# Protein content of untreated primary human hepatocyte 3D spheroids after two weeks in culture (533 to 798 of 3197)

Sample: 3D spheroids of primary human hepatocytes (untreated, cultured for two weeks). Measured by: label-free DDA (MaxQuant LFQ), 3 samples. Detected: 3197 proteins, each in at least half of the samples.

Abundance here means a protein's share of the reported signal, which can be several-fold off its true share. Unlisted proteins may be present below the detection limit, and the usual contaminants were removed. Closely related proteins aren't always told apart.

gene	accession	name	abundance (%)
PLS3	P13797	Plastin-3	0.033
EXOC2	Q96KP1	Exocyst complex component 2	0.033
PGLS	O95336	6-phosphogluconolactonase	0.033
CYB5B	O43169	Cytochrome b5 type B	0.033
PCYOX1	Q9UHG3	Prenylcysteine oxidase 1	0.033
YWHAG	P61981	14-3-3 protein gamma	0.033
MYH14	Q7Z406	Myosin-14	0.033
YWHAQ	P27348	14-3-3 protein theta	0.033
ACTN1	P12814	Alpha-actinin-1	0.032
HAAO	P46952	3-hydroxyanthranilate 3,4-dioxygenase	0.032
BCAP31	P51572	B-cell receptor-associated protein 31	0.032
PCBD1	P61457	Pterin-4-alpha-carbinolamine dehydratase	0.032
MYL1/MYL3	P05976	Myosin light chain 1/3, skeletal muscle isoform	0.032
IDI1	Q13907	Isopentenyl-diphosphate Delta-isomerase 1	0.032
HNRNPF	P52597	Heterogeneous nuclear ribonucleoprotein F	0.032
CYP1A2	P05177	Cytochrome P450 1A2	0.032
LRPPRC	P42704	Leucine-rich PPR motif-containing protein, mitochondrial	0.032
LONP1	P36776	Lon protease homolog, mitochondrial	0.032
TMED2	Q15363	Transmembrane emp24 domain-containing protein 2	0.032
REEP5	Q00765	Receptor expression-enhancing protein 5	0.032
DBT	P11182	Lipoamide acyltransferase component of branched-chain alpha-keto acid dehydrogenase complex, mitochondrial	0.032
FAU	P62861	Ubiquitin-like FUBI-ribosomal protein eS30 fusion protein	0.032
SMC3	Q9UQE7	Structural maintenance of chromosomes protein 3	0.032
RPS17	P08708	Small ribosomal subunit protein eS17	0.031
ARPC1B	O15143	Actin-related protein 2/3 complex subunit 1B	0.031
FAHD2A/FAHD2B	Q96GK7	Oxaloacetate tautomerase FAHD2A, mitochondrial	0.031
RDH11	Q8TC12	Retinol dehydrogenase 11	0.031
WDR1	O75083	WD repeat-containing protein 1	0.031
TYMP	P19971	Thymidine phosphorylase	0.031
EML4	Q9HC35	Echinoderm microtubule-associated protein-like 4	0.031
LRRC59	Q96AG4	Leucine-rich repeat-containing protein 59	0.031
APOL2	Q9BQE5	Apolipoprotein L2	0.031
ITGB1	P05556	Integrin beta-1	0.031
NAPA	P54920	Alpha-soluble NSF attachment protein	0.031
SSR4	P51571	Translocon-associated protein subunit delta	0.031
RPL15	P61313	Large ribosomal subunit protein eL15	0.031
SEC14L2	O76054	SEC14-like protein 2	0.031
TMED5	Q9Y3A6	Transmembrane emp24 domain-containing protein 5	0.031
HNMT	P50135	Histamine N-methyltransferase	0.031
RPS15A	P62244	Small ribosomal subunit protein uS8	0.031
RPL21	P46778	Large ribosomal subunit protein eL21	0.03
TMT1B	Q6UX53	Thiol S-methyltransferase TMT1B	0.03
PGRMC2	O15173	Membrane-associated progesterone receptor component 2	0.03
ACAD11	Q709F0	Acyl-CoA dehydrogenase family member 11	0.03
ACSS3	Q9H6R3	Acyl-CoA synthetase short-chain family member 3, mitochondrial	0.03
SUB1	P53999	Activated RNA polymerase II transcriptional coactivator p15	0.03
ATOX1	O00244	Copper transport protein ATOX1	0.03
ACAT2	Q9BWD1	Acetyl-CoA acetyltransferase, cytosolic	0.03
TWF2	Q6IBS0	Twinfilin-2	0.03
ASGR1	P07306	Asialoglycoprotein receptor 1	0.03
SLC25A1	P53007	Tricarboxylate transport protein, mitochondrial	0.03
PSMA2	P25787	Proteasome subunit alpha type-2	0.03
PCCA	P05165	Propionyl-CoA carboxylase alpha chain, mitochondrial	0.03
DARS1	P14868	Aspartate--tRNA ligase, cytoplasmic	0.029
SLC25A10	Q9UBX3	Mitochondrial dicarboxylate carrier	0.029
RPS26/RPS26P11	P62854	Small ribosomal subunit protein eS26	0.029
ALAD	P13716	Delta-aminolevulinic acid dehydratase	0.029
RPL35	P42766	Large ribosomal subunit protein uL29	0.029
PCBP2	Q15366	Poly(rC)-binding protein 2	0.029
ANPEP	P15144	Aminopeptidase N	0.029
VDAC3	Q9Y277	Non-selective voltage-gated ion channel VDAC3	0.029
DHRS4/DHRS4L2	Q9BTZ2	Dehydrogenase/reductase SDR family member 4	0.029
PLEC	Q15149	Plectin	0.029
SAA4	P35542	Serum amyloid A-4 protein	0.029
CLIC1	O00299	Chloride intracellular channel protein 1	0.029
TXNRD1	Q16881	Thioredoxin reductase 1, cytoplasmic	0.029
SEC61B	P60468	Protein transport protein Sec61 subunit beta	0.029
DAD1	P61803	Dolichyl-diphosphooligosaccharide--protein glycosyltransferase subunit DAD1	0.029
ST13/ST13P4/ST13P5	P50502	Hsc70-interacting protein	0.029
GGH	Q92820	Gamma-glutamyl hydrolase	0.028
CCT2	P78371	T-complex protein 1 subunit beta	0.028
RPL26/RPL26L1	P61254	Large ribosomal subunit protein uL24	0.028
GSTT1	P30711	Glutathione S-transferase theta-1	0.028
STARD10	Q9Y365	START domain-containing protein 10	0.028
ENO3	P13929	Beta-enolase	0.028
COPA	P53621	Coatomer subunit alpha	0.028
NDRG2	Q9UN36	Protein NDRG2	0.028
NIT2	Q9NQR4	Omega-amidase NIT2	0.028
COL1A1	P02452	Collagen alpha-1(I) chain	0.028
ITIH3	Q06033	Inter-alpha-trypsin inhibitor heavy chain H3	0.028
PSMB1	P20618	Proteasome subunit beta type-1	0.028
RPLP1	P05386	Large ribosomal subunit protein P1	0.027
SEC61A1	P61619	Protein transport protein Sec61 subunit alpha isoform 1	0.027
TFG	Q92734	Protein TFG	0.027
CYC1	P08574	Cytochrome c1, heme protein, mitochondrial	0.027
GLYATL1	Q969I3	Glycine N-acyltransferase-like protein 1	0.027
FAM162A	Q96A26	Protein FAM162A	0.027
TAF15	Q92804	TATA-binding protein-associated factor 2N	0.027
RPL23	P62829	Large ribosomal subunit protein uL14	0.027
FKBP1A	P62942	Peptidyl-prolyl cis-trans isomerase FKBP1A	0.027
IARS2	Q9NSE4	Isoleucine--tRNA ligase, mitochondrial	0.027
ACSS2	Q9NR19	Acetyl-coenzyme A synthetase, cytoplasmic	0.027
PTMA	P06454	Prothymosin alpha	0.027
LACTB	P83111	Serine beta-lactamase-like protein LACTB, mitochondrial	0.027
TMED7	Q9Y3B3	Transmembrane emp24 domain-containing protein 7	0.027
RPL19	P84098	Large ribosomal subunit protein eL19	0.027
CHDH	Q8NE62	Choline dehydrogenase, mitochondrial	0.027
SCD	O00767	Stearoyl-CoA desaturase	0.027
YARS1	P54577	Tyrosine--tRNA ligase, cytoplasmic	0.027
PSMA1	P25786	Proteasome subunit alpha type-1	0.027
MTHFS	P49914	5-formyltetrahydrofolate cyclo-ligase	0.027
FECH	P22830	Ferrochelatase, mitochondrial	0.027
VAPA	Q9P0L0	Vesicle-associated membrane protein-associated protein A	0.027
TXNDC5	Q8NBS9	Thioredoxin domain-containing protein 5	0.026
DECR2	Q9NUI1	Peroxisomal 2,4-dienoyl-CoA reductase [(3E)-enoyl-CoA-producing]	0.026
MCCC2	Q9HCC0	Methylcrotonoyl-CoA carboxylase beta chain, mitochondrial	0.026
PON2	Q15165	Serum paraoxonase/arylesterase 2	0.026
SHTN1	A0MZ66	Shootin-1	0.026
MIF	P14174	Macrophage migration inhibitory factor	0.026
SARS1	P49591	Serine--tRNA ligase, cytoplasmic	0.026
PSMA7	O14818	Proteasome subunit alpha type-7	0.026
FGL1	Q08830	Fibrinogen-like protein 1	0.026
GCDH	Q92947	Glutaryl-CoA dehydrogenase, mitochondrial	0.026
ATP2A2	P16615	Sarcoplasmic/endoplasmic reticulum calcium ATPase 2	0.026
XRCC5	P13010	X-ray repair cross-complementing protein 5	0.026
SAA1	P0DJI8	Serum amyloid A-1 protein	0.026
RPL35A	P18077	Large ribosomal subunit protein eL33	0.026
ATP1B1	P05026	Sodium/potassium-transporting ATPase subunit beta-1	0.026
LRRC7	Q96NW7	Leucine-rich repeat-containing protein 7	0.025
LSS	P48449	Lanosterol synthase	0.025
PABPC1	P11940	Polyadenylate-binding protein 1	0.025
ETHE1	O95571	Persulfide dioxygenase ETHE1, mitochondrial	0.025
RPS21	P63220	Small ribosomal subunit protein eS21	0.025
RBMX	P38159	RNA-binding motif protein, X chromosome	0.025
SFPQ	P23246	Splicing factor, proline- and glutamine-rich	0.025
ARF6	P62330	ADP-ribosylation factor 6	0.025
GSTZ1	O43708	Maleylacetoacetate isomerase	0.025
TRAP1	Q12931	Heat shock protein 75 kDa, mitochondrial	0.025
RNH1	P13489	Ribonuclease inhibitor	0.025
PSMA6	P60900	Proteasome subunit alpha type-6	0.025
TTR	P02766	Transthyretin	0.025
SPCS2	Q15005	Signal peptidase complex subunit 2	0.025
SUMO2/SUMO4/SUMO3	P61956	Small ubiquitin-related modifier 2	0.025
UGT1A9/UGT1A8/UGT1A10	O60656	UDP-glucuronosyltransferase 1A9	0.025
RCN1	Q15293	Reticulocalbin-1	0.024
YWHAH	Q04917	14-3-3 protein eta	0.024
ADI1	Q9BV57	Acireductone dioxygenase	0.024
VARS1	P26640	Valine--tRNA ligase	0.024
RAB14	P61106	Ras-related protein Rab-14	0.024
DHRS1	Q96LJ7	Dehydrogenase/reductase SDR family member 1	0.024
HPGD	P15428	15-hydroxyprostaglandin dehydrogenase [NAD(+)]	0.024
PXMP2	Q9NR77	Peroxisomal membrane protein 2	0.024
CAPZB	P47756	F-actin-capping protein subunit beta	0.024
XRCC6	P12956	X-ray repair cross-complementing protein 6	0.024
LGALS3BP	Q08380	Galectin-3-binding protein	0.024
EIF4A2	Q14240	Eukaryotic initiation factor 4A-II	0.024
APRT	P07741	Adenine phosphoribosyltransferase	0.024
CYCS	P99999	Cytochrome c	0.024
LAMP1	P11279	Lysosome-associated membrane glycoprotein 1	0.024
ANP32A	P39687	Acidic leucine-rich nuclear phosphoprotein 32 family member A	0.024
BHMT2	Q9H2M3	S-methylmethionine--homocysteine S-methyltransferase BHMT2	0.023
PIP4K2A	P48426	Phosphatidylinositol 5-phosphate 4-kinase type-2 alpha	0.023
LGALS1	P09382	Galectin-1	0.023
DHTKD1	Q96HY7	2-oxoadipate dehydrogenase complex component E1	0.023
RPL30	P62888	Large ribosomal subunit protein eL30	0.023
CCT4	P50991	T-complex protein 1 subunit delta	0.023
PDLIM5	Q96HC4	PDZ and LIM domain protein 5	0.023
SLC39A14	Q15043	Metal cation symporter ZIP14	0.023
GCHFR	P30047	GTP cyclohydrolase 1 feedback regulatory protein	0.023
CTSA	P10619	Lysosomal protective protein	0.023
ACSM3	Q53FZ2	Acyl-coenzyme A synthetase ACSM3, mitochondrial	0.023
TMEM97	Q5BJF2	Sigma intracellular receptor 2	0.023
CCT8	P50990	T-complex protein 1 subunit theta	0.023
APEX1	P27695	DNA repair nuclease/redox regulator APEX1	0.023
HDAC6	Q9UBN7	Protein deacetylase HDAC6	0.023
HSD17B8	Q92506	(3R)-3-hydroxyacyl-CoA dehydrogenase	0.023
PPP2R1A	P30153	Serine/threonine-protein phosphatase 2A 65 kDa regulatory subunit A alpha isoform	0.023
SERPINB1	P30740	Leukocyte elastase inhibitor	0.023
DLAT	P10515	Dihydrolipoyllysine-residue acetyltransferase component of pyruvate dehydrogenase complex, mitochondrial	0.023
PSME2	Q9UL46	Proteasome activator complex subunit 2	0.023
CYP8B1	Q9UNU6	7-alpha-hydroxycholest-4-en-3-one 12-alpha-hydroxylase	0.023
RAB2A	P61019	Ras-related protein Rab-2A	0.023
CORO1B	Q9BR76	Coronin-1B	0.023
PSMC3	P17980	26S proteasome regulatory subunit 6A	0.022
ERGIC1	Q969X5	Endoplasmic reticulum-Golgi intermediate compartment protein 1	0.022
PSMA4	P25789	Proteasome subunit alpha type-4	0.022
APOA2	P02652	Apolipoprotein A-II	0.022
AOX1	Q06278	Aldehyde oxidase	0.022
ANXA7	P20073	Annexin A7	0.022
CHCHD3	Q9NX63	MICOS complex subunit MIC19	0.022
SET/SETSIP	Q01105	Protein SET	0.022
CORO1C	Q9ULV4	Coronin-1C	0.022
MSMO1	Q15800	Methylsterol monooxygenase 1	0.022
C4B	P0C0L5	Complement C4-B	0.022
HDHD3	Q9BSH5	Haloacid dehalogenase-like hydrolase domain-containing protein 3	0.022
SLC25A15	Q9Y619	Mitochondrial ornithine transporter 1	0.022
SLC25A4	P12235	ADP/ATP translocase 1	0.022
CAPNS1	P04632	Calpain small subunit 1	0.022
PKM	P14618	Pyruvate kinase PKM	0.022
TIMM13	Q9Y5L4	Mitochondrial import inner membrane translocase subunit Tim13	0.021
DLD	P09622	Dihydrolipoyl dehydrogenase, mitochondrial	0.021
SAR1A	Q9NR31	Small COPII coat GTPase SAR1A	0.021
PTBP1	P26599	Polypyrimidine tract-binding protein 1	0.021
UBE2V2	Q15819	Ubiquitin-conjugating enzyme E2 variant 2	0.021
ACTR2	P61160	Actin-related protein 2	0.021
STEAP3	Q658P3	Metalloreductase STEAP3	0.021
FAM98B	Q52LJ0	Protein FAM98B	0.021
SPP2	Q13103	Secreted phosphoprotein 24	0.021
DPP4	P27487	Dipeptidyl peptidase 4	0.021
SNRPD3	P62318	Small nuclear ribonucleoprotein Sm D3	0.021
PYGB	P11216	Glycogen phosphorylase, brain form	0.021
KNG1	P01042	Kininogen-1	0.021
PFKL	P17858	ATP-dependent 6-phosphofructokinase, liver type	0.021
RPS5	P46782	Small ribosomal subunit protein uS7	0.021
COPB1	P53618	Coatomer subunit beta	0.021
MOGS	Q13724	Mannosyl-oligosaccharide glucosidase	0.021
DDAH1	O94760	N(G),N(G)-dimethylarginine dimethylaminohydrolase 1	0.021
DDX17	Q92841	Probable ATP-dependent RNA helicase DDX17	0.021
MAP4	P27816	Microtubule-associated protein 4	0.021
FDXR	P22570	NADPH:adrenodoxin oxidoreductase, mitochondrial	0.021
PPFIBP1	Q86W92	Liprin-beta-1	0.021
KHDRBS1	Q07666	KH domain-containing, RNA-binding, signal transduction-associated protein 1	0.021
CBR4	Q8N4T8	3-oxoacyl-[acyl-carrier-protein] reductase	0.021
NAPRT	Q6XQN6	Nicotinate phosphoribosyltransferase	0.021
GPT	P24298	Alanine aminotransferase 1	0.021
RAB11B	Q15907	Ras-related protein Rab-11B	0.021
ASPDH	A6ND91	Aspartate dehydrogenase domain-containing protein	0.021
NACA	E9PAV3	Nascent polypeptide-associated complex subunit alpha, muscle-specific form	0.021
CBS	P35520	Cystathionine beta-synthase	0.021
HEBP1	Q9NRV9	Heme-binding protein 1	0.021
ASAH1	Q13510	Acid ceramidase	0.021
LDHD	Q86WU2	Probable D-lactate dehydrogenase, mitochondrial	0.02
TMEM109	Q9BVC6	Voltage-gated monoatomic cation channel TMEM109	0.02
RPL31	P62899	Large ribosomal subunit protein eL31	0.02
DYNC1H1	Q14204	Cytoplasmic dynein 1 heavy chain 1	0.02
GLO1	Q04760	Lactoylglutathione lyase	0.02
ERP44	Q9BS26	Endoplasmic reticulum resident protein 44	0.02
RPL18A	Q02543	Large ribosomal subunit protein eL20	0.02
ARPC4	P59998	Actin-related protein 2/3 complex subunit 4	0.02
ERLIN1	O75477	Erlin-1	0.02
PHYH	O14832	Phytanoyl-CoA dioxygenase, peroxisomal	0.02
CPPED1	Q9BRF8	Serine/threonine-protein phosphatase CPPED1	0.02
GC	P02774	Vitamin D-binding protein	0.02
C11orf54	Q9H0W9	Ester hydrolase C11orf54	0.02
RPS24	P62847	Small ribosomal subunit protein eS24	0.02
GAA	P10253	Lysosomal alpha-glucosidase	0.02
GLYCTK	Q8IVS8	Glycerate kinase	0.02
CLYBL	Q8N0X4	Citramalyl-CoA lyase, mitochondrial	0.02
SRSF3	P84103	Serine/arginine-rich splicing factor 3	0.02
EIF2S1	P05198	Eukaryotic translation initiation factor 2 subunit 1	0.02
CTNNA1	P35221	Catenin alpha-1	0.02
PSMB6	P28072	Proteasome subunit beta type-6	0.02
BPHL	Q86WA6	Serine hydrolase BPHL	0.02
SERPINC1	P01008	Antithrombin-III	0.02
CGNL1	Q0VF96	Cingulin-like protein 1	0.02
COX6C	P09669	Cytochrome c oxidase subunit 6C	0.02
ECHDC1	Q9NTX5	Ethylmalonyl-CoA decarboxylase	0.02
LYPLA1	O75608	Acyl-protein thioesterase 1	0.02
HOGA1	Q86XE5	4-hydroxy-2-oxoglutarate aldolase, mitochondrial	0.02
COMT	P21964	Catechol O-methyltransferase	0.02
SLC2A2	P11168	Solute carrier family 2, facilitated glucose transporter member 2	0.02
FTH1	P02794	Ferritin heavy chain	0.02
ACBD5	Q5T8D3	Acyl-CoA-binding domain-containing protein 5	0.02
TMED4	Q7Z7H5	Transmembrane emp24 domain-containing protein 4	0.02
CCT5	P48643	T-complex protein 1 subunit epsilon	0.02
NDUFB11	Q9NX14	NADH dehydrogenase [ubiquinone] 1 beta subcomplex subunit 11, mitochondrial	0.02
BCKDK	O14874	Branched-chain alpha-ketoacid dehydrogenase kinase	0.02
RPS3A	P61247	Small ribosomal subunit protein eS1	0.019
EZR	P15311	Ezrin	0.019
ISOC1	Q96CN7	Isochorismatase domain-containing protein 1	0.019
NDUFA4	O00483	Cytochrome c oxidase subunit NDUFA4	0.019
RAD23B	P54727	UV excision repair protein RAD23 homolog B	0.019
PDIA5	Q14554	Protein disulfide-isomerase A5	0.019
HDLBP	Q00341	Vigilin	0.019
NDUFA8	P51970	NADH dehydrogenase [ubiquinone] 1 alpha subcomplex subunit 8	0.019
CPT1A	P50416	Carnitine O-palmitoyltransferase 1, liver isoform	0.019